# akt2, non-specific serine/threonine protein kinase, Danio rerio [Q8UUX0]

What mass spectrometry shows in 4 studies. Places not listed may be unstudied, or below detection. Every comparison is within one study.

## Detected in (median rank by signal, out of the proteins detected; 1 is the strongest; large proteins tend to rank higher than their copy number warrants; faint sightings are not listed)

  larval trunk | no. 670 of 5700 (1 study)
  PAC2 cells | no. 730 of 6400 (1 study)
  atrium | no. 1600 of 5300 (1 study)
  ventricle | no. 1500 of 5000 (1 study)
  liver | no. 2500 of 5200 (1 study)